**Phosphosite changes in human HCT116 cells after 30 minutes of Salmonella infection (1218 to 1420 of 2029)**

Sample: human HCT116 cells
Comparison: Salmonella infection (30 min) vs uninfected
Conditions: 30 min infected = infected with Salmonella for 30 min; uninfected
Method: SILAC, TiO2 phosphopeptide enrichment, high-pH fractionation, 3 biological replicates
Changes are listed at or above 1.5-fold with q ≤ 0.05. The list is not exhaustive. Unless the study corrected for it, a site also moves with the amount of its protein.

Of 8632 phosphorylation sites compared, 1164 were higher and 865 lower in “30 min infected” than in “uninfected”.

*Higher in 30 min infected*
TUBGCP3 S896 (Gamma-tubulin complex component 3) [Q96CW5]: 2-fold, 3/3 agree; BAZ1B T945 (Tyrosine-protein kinase BAZ1B) [Q9UIG0]: 2-fold, 2/2 agree; ATF2 T69 and/or T71 (Cyclic AMP-dependent transcription factor ATF-2) [P15336]: 2-fold, 3/3 agree; TBC1D4 T642 (TBC1 domain family member 4) [O60343]: 2-fold, 3/3 agree; MAP3K21 S514 (Mitogen-activated protein kinase kinase kinase 21) [Q5TCX8]: 2-fold, 3/3 agree; SPECC1 S847 (Cytospin-B) [Q5M775]: 2-fold, 3/3 agree; ASXL2 S1154 (Putative Polycomb group protein ASXL2) [Q76L83]: 2-fold, 2/2 agree; ARHGEF16 S6 (Rho guanine nucleotide exchange factor 16) [Q5VV41]: 2-fold, 3/3 agree; EIF4B S497 (Eukaryotic translation initiation factor 4B) [P23588]: 2-fold, 2/2 agree; EPS15 S324 (Epidermal growth factor receptor substrate 15) [P42566]: 2-fold, 3/3 agree; HUWE1 T2889 (E3 ubiquitin-protein ligase HUWE1) [Q7Z6Z7]: 2-fold, 2/2 agree; KRT8 S291 (Keratin, type II cytoskeletal 8) [P05787]: 2-fold, 3/3 agree; GPAT3 S68 (Glycerol-3-phosphate acyltransferase 3) [Q53EU6]: 2-fold, 3/3 agree.
RBM14 S618 (RNA-binding protein 14) [Q96PK6]: 2-fold, 3/3 agree; EPN1 S435 (Epsin-1) [Q9Y6I3]: 2-fold, 3/3 agree; NUP153 S614 (Nuclear pore complex protein Nup153) [P49790]: 2-fold, 2/2 agree; FNBP1L S488 (Formin-binding protein 1-like) [Q5T0N5]: 2-fold, 2/2 agree; KDF1 S11 (Keratinocyte differentiation factor 1) [Q8NAX2]: 2-fold, 3/3 agree; SETD2 S754 (Histone-lysine N-methyltransferase SETD2) [Q9BYW2]: 2-fold, 3/3 agree; ARHGAP29 S949 (Rho GTPase-activating protein 29) [Q52LW3]: 2-fold, 3/3 agree; NHSL3 S161 (NHS-like protein 3) [Q9P206]: 2-fold, 3/3 agree; TNKS1BP1 S983 (182 kDa tankyrase-1-binding protein) [Q9C0C2]: 2-fold, 3/3 agree; BAZ1B S189 (Tyrosine-protein kinase BAZ1B) [Q9UIG0]: 2-fold, 3/3 agree; TIMELESS S1149 (Protein timeless homolog) [Q9UNS1]: 2-fold, 3/3 agree; RAN S135 (GTP-binding nuclear protein Ran) [P62826]: 2-fold, 2/2 agree; NBR1 S116 (Next to BRCA1 gene 1 protein) [Q14596]: 2-fold, 2/2 agree.
ATG2B S497 (Autophagy-related protein 2 homolog B) [Q96BY7]: 2-fold, 2/2 agree; ALDH3A2 S293 (Fatty aldehyde dehydrogenase) [P51648]: 2-fold, 2/2 agree; LASP1 S146 (LIM and SH3 domain protein 1) [Q14847]: 2-fold, 3/3 agree; RAD23B T155 (UV excision repair protein RAD23 homolog B) [P54727]: 2-fold, 3/3 agree; SPECC1 S134 (Cytospin-B) [Q5M775]: 2-fold, 2/2 agree; SIN3B S1003 (Paired amphipathic helix protein Sin3b) [O75182]: 2-fold, 2/2 agree; EEF1D S86 (Elongation factor 1-delta) [P29692]: 2-fold, 2/2 agree; MAP4 S825 (Microtubule-associated protein 4) [P27816]: 2-fold, 2/2 agree; CAMSAP1 S1229 (Calmodulin-regulated spectrin-associated protein 1) [Q5T5Y3]: 2-fold, 2/2 agree; SPAG9 S279 (C-Jun-amino-terminal kinase-interacting protein 4) [O60271]: 2-fold, 3/3 agree; UBE4B S105 (Ubiquitin conjugation factor E4 B) [O95155]: 2-fold, 3/3 agree; PARP2 S226 (Poly [ADP-ribose] polymerase) [Q9UGN5]: 2-fold, 3/3 agree; EFNB1 S287 (Ephrin-B1) [P98172]: 2-fold, 2/2 agree.
NUP214 S646 (Nuclear pore complex protein Nup214) [P35658]: 2-fold, 2/2 agree; KCTD3 S664 (BTB/POZ domain-containing protein KCTD3) [Q9Y597]: 2-fold, 2/2 agree; USP32 T1326 (Ubiquitin carboxyl-terminal hydrolase) [Q8NFA0]: 2-fold, 2/2 agree; CCNYL1 S88 (Cyclin-Y-like protein 1) [Q8N7R7]: 2-fold, 3/3 agree; VAPB S158 (Vesicle-associated membrane protein-associated protein B/C) [O95292]: 2-fold, 3/3 agree; DDX10 S831 (Probable ATP-dependent RNA helicase DDX10) [Q13206]: 2-fold, 3/3 agree; SETX S1366 (Probable helicase senataxin) [Q7Z333]: 2-fold, 2/2 agree; BRI3BP S248 (BRI3-binding protein) [Q8WY22]: 2-fold, 2/2 agree; MICAL3 S899 ([F-actin]-monooxygenase MICAL3) [Q7RTP6]: 1.9-fold, 3/3 agree; PRKAB2 S108 (5'-AMP-activated protein kinase subunit beta-2) [O43741]: 1.9-fold, 3/3 agree; MAP4 S440 (Microtubule-associated protein 4) [P27816]: 1.9-fold, 3/3 agree; PTK2 S840 (Focal adhesion kinase 1) [Q05397]: 1.9-fold, 3/3 agree; ARK2N S66 (Protein ARK2N) [Q96B23]: 1.9-fold, 3/3 agree.
NIBAN1 S602 (Protein Niban 1) [Q9BZQ8]: 1.9-fold, 3/3 agree; PABIR1 S62 (PPP2R1A-PPP2R2A-interacting phosphatase regulator 1) [Q96E09]: 1.9-fold, 3/3 agree; SARG S560 (Specifically androgen-regulated gene protein) [Q9BW04]: 1.9-fold, 2/2 agree; SAFB S24 (Scaffold attachment factor B1) [Q15424]: 1.9-fold, 3/3 agree; NR2C2 S68 (Nuclear receptor subfamily 2 group C member 2) [P49116]: 1.9-fold, 3/3 agree; PAK2 T195 (Serine/threonine-protein kinase PAK 2) [Q13177]: 1.9-fold, 3/3 agree; ABLIM1 S452 (Actin-binding LIM protein 1) [O14639]: 1.9-fold, 3/3 agree; TRIM33 S1119 (E3 ubiquitin-protein ligase TRIM33) [Q9UPN9]: 1.9-fold, 3/3 agree; PKP3 S302 (Plakophilin-3) [Q9Y446]: 1.9-fold, 2/2 agree; SPECC1L S881 (Cytospin-A) [Q69YQ0]: 1.9-fold, 2/2 agree; TACC3 T315 (Transforming acidic coiled-coil-containing protein 3) [Q9Y6A5]: 1.9-fold, 2/2 agree; DSN1 S28 (Kinetochore-associated protein DSN1 homolog) [Q9H410]: 1.9-fold, 2/2 agree; TRAPPC12 S184 (Trafficking protein particle complex subunit 12) [Q8WVT3]: 1.9-fold, 3/3 agree.
CDK17 S180 (Cyclin-dependent kinase 17) [Q00537]: 1.9-fold, 3/3 agree; TRIM47 S588 (E3 ubiquitin-protein ligase TRIM47) [Q96LD4]: 1.9-fold, 3/3 agree; AHNAK S212 (Neuroblast differentiation-associated protein AHNAK) [Q09666]: 1.9-fold, 3/3 agree; TBCK S890 (TBC domain-containing protein kinase-like protein) [Q8TEA7]: 1.9-fold, 2/2 agree; TASOR2 S219 (Protein TASOR 2) [Q5VWN6]: 1.9-fold, 2/2 agree; SACS S2511 (Sacsin) [Q9NZJ4]: 1.9-fold, 2/2 agree; TAB2 S450 (TGF-beta-activated kinase 1 and MAP3K7-binding protein 2) [Q9NYJ8]: 1.9-fold, 3/3 agree; LRRC41 S276 (Leucine-rich repeat-containing protein 41) [Q15345]: 1.9-fold, 3/3 agree; ARHGAP21 S1669 (Rho GTPase-activating protein 21) [Q5T5U3]: 1.9-fold, 3/3 agree; ATF7 S423 (Cyclic AMP-dependent transcription factor ATF-7) [P17544]: 1.9-fold, 2/2 agree; PSMF1 S153 (Proteasome inhibitor PI31 subunit) [Q92530]: 1.9-fold, 3/3 agree; FRMD8 S439 (FERM domain-containing protein 8) [Q9BZ67]: 1.9-fold, 3/3 agree; PCIF1 S144 (mRNA (2'-O-methyladenosine-N(6)-)-methyltransferase) [Q9H4Z3]: 1.9-fold, 2/2 agree.
MBP S36 (Myelin basic protein) [P02686]: 1.9-fold, 3/3 agree; LIN54 S314 (Protein lin-54 homolog) [Q6MZP7]: 1.9-fold, 3/3 agree; CBL S619 (E3 ubiquitin-protein ligase CBL) [P22681]: 1.9-fold, 2/2 agree; PDXDC1 T691 (Pyridoxal-dependent decarboxylase domain-containing protein 1) [Q6P996]: 1.9-fold, 3/3 agree; LARP7 S299 (La-related protein 7) [Q4G0J3]: 1.9-fold, 2/2 agree; MLF1 S34 (Myeloid leukemia factor 1) [P58340]: 1.9-fold, 2/2 agree; DLGAP5 S806 (Disks large-associated protein 5) [Q15398]: 1.9-fold, 2/2 agree; ESPN S338 and/or S342 (Espin) [B1AK53]: 1.9-fold, 2/2 agree; GPN1 S314 (GPN-loop GTPase 1) [Q9HCN4]: 1.9-fold, 3/3 agree; TBXA2R S331 (Thromboxane A2 receptor) [P21731]: 1.9-fold, 2/2 agree; MKI67 S2466 (Proliferation marker protein Ki-67) [P46013]: 1.9-fold, 3/3 agree; PKP4 S447 (Plakophilin-4) [Q99569]: 1.9-fold, 3/3 agree; MCC S828 (Colorectal mutant cancer protein) [P23508]: 1.9-fold, 2/2 agree.
DENND5B S1076 (DENN domain-containing protein 5B) [Q6ZUT9]: 1.9-fold, 2/2 agree; ARHGAP29 S559 (Rho GTPase-activating protein 29) [Q52LW3]: 1.9-fold, 3/3 agree; PNN S694 (Pinin) [Q9H307]: 1.9-fold, 2/2 agree; ARHGAP12 S434 (Rho GTPase-activating protein 12) [Q8IWW6]: 1.9-fold, 2/2 agree; MED16 S326 (Mediator of RNA polymerase II transcription subunit 16) [Q9Y2X0]: 1.9-fold, 3/3 agree; BORCS6 T196 (BLOC-1-related complex subunit 6) [Q96GS4]: 1.9-fold, 3/3 agree; PNN S690 (Pinin) [Q9H307]: 1.9-fold, 3/3 agree; PNN S692 (Pinin) [Q9H307]: 1.9-fold, 3/3 agree; SASH1 S407 (SAM and SH3 domain-containing protein 1) [O94885]: 1.9-fold, 3/3 agree; OSBP S382 (Oxysterol-binding protein 1) [P22059]: 1.9-fold, 3/3 agree.

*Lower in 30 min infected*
EPS8 T317 (Epidermal growth factor receptor kinase substrate 8) [Q12929]: 1.8-fold, 3/3 agree; GTF2F1 S433 (General transcription factor IIF subunit 1) [P35269]: 1.8-fold, 3/3 agree; ADAM17 S791 (Disintegrin and metalloproteinase domain-containing protein 17) [P78536]: 1.8-fold, 3/3 agree; NOLC1 S508 (Nucleolar and coiled-body phosphoprotein 1) [Q14978]: 1.8-fold, 3/3 agree; TOB1 S205 (Protein Tob1) [P50616]: 1.8-fold, 2/2 agree; MDFI S141 (MyoD family inhibitor) [Q99750]: 1.8-fold, 2/2 agree; SRRM2 S2365 (Serine/arginine repetitive matrix protein 2) [Q9UQ35]: 1.8-fold, 2/2 agree; ARFGEF2 S227 (Brefeldin A-inhibited guanine nucleotide-exchange protein 2) [Q9Y6D5]: 1.8-fold, 3/3 agree; GATAD2A S340 (Transcriptional repressor p66-alpha) [Q86YP4]: 1.8-fold, 3/3 agree; TNS1 S1281 (Tensin-1) [Q9HBL0]: 1.8-fold, 2/2 agree; CPSF7 T203 (Cleavage and polyadenylation specificity factor subunit 7) [Q8N684]: 1.8-fold, 2/2 agree; CBX8 S110 (Chromobox protein homolog 8) [Q9HC52]: 1.8-fold, 3/3 agree; ANKRD13D S552 and/or T556 (Ankyrin repeat domain-containing protein 13D) [Q6ZTN6]: 1.8-fold, 3/3 agree; ZZEF1 S2444 (Zinc finger ZZ-type and EF-hand domain-containing protein 1) [O43149]: 1.8-fold, 2/2 agree; RPS6KC1 S560 (Ribosomal protein S6 kinase delta-1) [Q96S38]: 1.8-fold, 2/2 agree; SRRM2 S358 (Serine/arginine repetitive matrix protein 2) [Q9UQ35]: 1.8-fold, 2/2 agree; NSMCE3 S64 (Non-structural maintenance of chromosomes element 3 homolog) [Q96MG7]: 1.8-fold, 3/3 agree.
SRRM1 S452 (Serine/arginine repetitive matrix protein 1) [Q8IYB3]: 1.8-fold, 2/2 agree; MAP3K11 S507 (Mitogen-activated protein kinase kinase kinase 11) [Q16584]: 1.8-fold, 3/3 agree; BAG6 S964 (Large proline-rich protein BAG6) [P46379]: 1.8-fold, 2/2 agree; PHLDB1 S578 (Pleckstrin homology-like domain family B member 1) [Q86UU1]: 1.8-fold, 2/2 agree; NHSL1 S322 (NHS-like protein 1) [Q5SYE7]: 1.8-fold, 2/2 agree; GIT1 S571 (ARF GTPase-activating protein GIT1) [Q9Y2X7]: 1.8-fold, 2/2 agree; ZC2HC1A S223 (Zinc finger C2HC domain-containing protein 1A) [Q96GY0]: 1.8-fold, 2/2 agree; TNS1 T1277 (Tensin-1) [Q9HBL0]: 1.8-fold, 2/2 agree; ITGB4 S1515 (Integrin beta-4) [P16144]: 1.8-fold, 3/3 agree; INPP5F S942 (Phosphatidylinositide phosphatase SAC2) [Q9Y2H2]: 1.8-fold, 3/3 agree; RAB12 S21 (Ras-related protein Rab-12) [Q6IQ22]: 1.8-fold, 3/3 agree; KDM2A S731 (Lysine-specific demethylase 2A) [Q9Y2K7]: 1.8-fold, 2/2 agree; NAV3 S1245 (Neuron navigator 3) [Q8IVL0]: 1.8-fold, 2/2 agree; GPR39 S396 (G-protein coupled receptor 39) [O43194]: 1.8-fold, 3/3 agree; NUMA1 S1789 (Nuclear mitotic apparatus protein 1) [Q14980]: 1.8-fold, 2/2 agree; DPF2 T248 (Zinc finger protein ubi-d4) [Q92785]: 1.8-fold, 2/2 agree; AKIRIN2 S21 (Akirin-2) [Q53H80]: 1.8-fold, 3/3 agree.
CDT1 S31 (DNA replication factor Cdt1) [Q9H211]: 1.8-fold, 3/3 agree; ANKRD17 S1709 (Ankyrin repeat domain-containing protein 17) [O75179]: 1.8-fold, 3/3 agree; NAV1 S757 (Neuron navigator 1) [Q8NEY1]: 1.8-fold, 2/2 agree; PTPRU S863 (Receptor-type tyrosine-protein phosphatase U) [Q92729]: 1.8-fold, 3/3 agree; FLNB S1505 (Filamin-B) [O75369]: 1.8-fold, 3/3 agree; NIBAN2 S641 (Protein Niban 2) [Q96TA1]: 1.8-fold, 3/3 agree; PHLDB1 S461 (Pleckstrin homology-like domain family B member 1) [Q86UU1]: 1.8-fold, 2/2 agree; ZNF609 S1055 (Zinc finger protein 609) [O15014]: 1.8-fold, 3/3 agree; XRCC1 S226 (DNA repair protein XRCC1) [P18887]: 1.8-fold, 2/2 agree; FAM83H S523 (Protein FAM83H) [Q6ZRV2]: 1.7-fold, 2/2 agree; JPT1 S28 (Jupiter microtubule associated homolog 1) [Q9UK76]: 1.7-fold, 3/3 agree; ZC3H13 S265 (Zinc finger CCCH domain-containing protein 13) [Q5T200]: 1.7-fold, 3/3 agree; FYTTD1 S16 (UAP56-interacting factor) [Q96QD9]: 1.7-fold, 3/3 agree; NUP214 S678 (Nuclear pore complex protein Nup214) [P35658]: 1.7-fold, 3/3 agree; GRB10 S104 (Growth factor receptor-bound protein 10) [Q13322]: 1.7-fold, 2/2 agree; AKIRIN1 S22 (Akirin-1) [Q9H9L7]: 1.7-fold, 3/3 agree; ITGB4 S1498 (Integrin subunit beta 4) [P16144]: 1.7-fold, 3/3 agree.
MAPT S579 (Microtubule-associated protein tau) [P10636]: 1.7-fold, 3/3 agree; LRCH4 S25 (Leucine-rich repeat and calponin homology domain-containing protein 4) [O75427]: 1.7-fold, 3/3 agree; AHNAK S135 (Neuroblast differentiation-associated protein AHNAK) [Q09666]: 1.7-fold, 3/3 agree; RECQL5 S727 (ATP-dependent DNA helicase Q5) [O94762]: 1.7-fold, 2/2 agree; EIF4EBP1 T70 (Eukaryotic translation initiation factor 4E-binding protein 1) [Q13541]: 1.7-fold, 3/3 agree; SLC4A1AP S28 (Kanadaptin) [Q9BWU0]: 1.7-fold, 3/3 agree; ZNF652 S204 (Zinc finger protein 652) [Q9Y2D9]: 1.7-fold, 3/3 agree; ZYX S281 (Zyxin) [Q15942]: 1.7-fold, 2/2 agree; POLR1G S285 (DNA-directed RNA polymerase I subunit RPA34) [O15446]: 1.7-fold, 3/3 agree; ARHGEF11 S251 (Rho guanine nucleotide exchange factor 11) [O15085]: 1.7-fold, 3/3 agree; ARHGEF11 T254 (Rho guanine nucleotide exchange factor 11) [O15085]: 1.7-fold, 3/3 agree; RPAP1 T321 (RNA polymerase II-associated protein 1) [Q9BWH6]: 1.7-fold, 2/2 agree; SRRM2 S455 (Serine/arginine repetitive matrix protein 2) [Q9UQ35]: 1.7-fold, 3/3 agree; SZRD1 S39 (SUZ RNA-binding domain-containing) [Q7Z422]: 1.7-fold, 3/3 agree; SRRM1 S560 and/or S562 (Serine/arginine repetitive matrix protein 1) [Q8IYB3]: 1.7-fold, 3/3 agree; ZBTB7A S341 (Zinc finger and BTB domain-containing protein 7A) [O95365]: 1.7-fold, 2/2 agree; ZYX S308 (Zyxin) [Q15942]: 1.7-fold, 2/2 agree.
NUP153 S257 (Nuclear pore complex protein Nup153) [P49790]: 1.7-fold, 2/2 agree; PPP4R3B S840 (Serine/threonine-protein phosphatase 4 regulatory subunit 3B) [Q5MIZ7]: 1.7-fold, 2/2 agree; BCLAF1 S578 (Bcl-2-associated transcription factor 1) [Q9NYF8]: 1.7-fold, 3/3 agree; NFATC2IP S201 (NFATC2-interacting protein) [Q8NCF5]: 1.7-fold, 2/2 agree; KIAA0930 S304 (Uncharacterized protein KIAA0930) [Q6ICG6]: 1.7-fold, 3/3 agree; NUCKS1 S181 (Nuclear ubiquitous casein and cyclin-dependent kinase substrate 1) [Q9H1E3]: 1.7-fold, 3/3 agree; TRA2A S215 (Transformer-2 protein homolog alpha) [Q13595]: 1.7-fold, 2/2 agree; CHTF18 S64 (Chromosome transmission fidelity protein 18 homolog) [Q8WVB6]: 1.7-fold, 3/3 agree; MED24 S873 (Mediator of RNA polymerase II transcription subunit 24) [O75448]: 1.7-fold, 3/3 agree; TNIK S769 (TRAF2 and NCK-interacting protein kinase) [Q9UKE5]: 1.7-fold, 3/3 agree; NDRG1 S336 (Protein NDRG1) [Q92597]: 1.7-fold, 3/3 agree; MAP3K1 S1018 (Mitogen-activated protein kinase kinase kinase 1) [Q13233]: 1.7-fold, 3/3 agree; CARMIL1 S1094 (F-actin-uncapping protein LRRC16A) [Q5VZK9]: 1.7-fold, 3/3 agree; YLPM1 S829 (YLP motif-containing protein 1) [P49750]: 1.7-fold, 2/2 agree; TMPO S306 (Lamina-associated polypeptide 2, isoforms beta/gamma) [P42167]: 1.7-fold, 3/3 agree; PAN3 S354 (PAB-dependent poly(A)-specific ribonuclease subunit PAN3) [Q58A45]: 1.7-fold, 2/2 agree; BCLAF1 S564 (Bcl-2-associated transcription factor 1) [Q9NYF8]: 1.7-fold, 3/3 agree.
SAMHD1 T592 (Deoxynucleoside triphosphate triphosphohydrolase SAMHD1) [Q9Y3Z3]: 1.7-fold, 3/3 agree; EPN1 T470 (Epsin-1) [Q9Y6I3]: 1.7-fold, 2/2 agree; PLEKHG3 S753 (Pleckstrin homology domain-containing family G member 3) [A1L390]: 1.7-fold, 3/3 agree; PROSER2 S312 (Proline and serine-rich protein 2) [Q86WR7]: 1.7-fold, 3/3 agree; HECTD1 S1345 (E3 ubiquitin-protein ligase HECTD1) [Q9ULT8]: 1.7-fold, 3/3 agree; MLF2 S238 (Myeloid leukemia factor 2) [Q15773]: 1.7-fold, 3/3 agree; MCMBP T160 (Mini-chromosome maintenance complex-binding protein) [Q9BTE3]: 1.7-fold, 2/2 agree; CDC42BPB S1690 (Serine/threonine-protein kinase MRCK beta) [Q9Y5S2]: 1.7-fold, 3/3 agree; PLEKHA5 S382 (Pleckstrin homology domain-containing family A member 5) [Q9HAU0]: 1.7-fold, 3/3 agree; GTSE1 S187 (G2 and S phase-expressed protein 1) [Q9NYZ3]: 1.7-fold, 3/3 agree; CREM S129 (cAMP-responsive element modulator) [Q03060]: 1.7-fold, 3/3 agree; PTPRK T860 (Protein-tyrosine-phosphatase) [Q15262]: 1.7-fold, 2/2 agree; ARVCF S332 and/or S335 (Armadillo repeat protein deleted in velo-cardio-facial syndrome) [O00192]: 1.7-fold, 2/2 agree; IRF2BP2 S460 (Interferon regulatory factor 2-binding protein 2) [Q7Z5L9]: 1.7-fold, 2/2 agree; PDLIM7 S247 (PDZ and LIM domain protein 7) [Q9NR12]: 1.7-fold, 2/2 agree; VANGL1 S45 (Vang-like protein 1) [Q8TAA9]: 1.7-fold, 3/3 agree; AKAP10 S52 (A-kinase anchor protein 10, mitochondrial) [O43572]: 1.7-fold, 2/2 agree.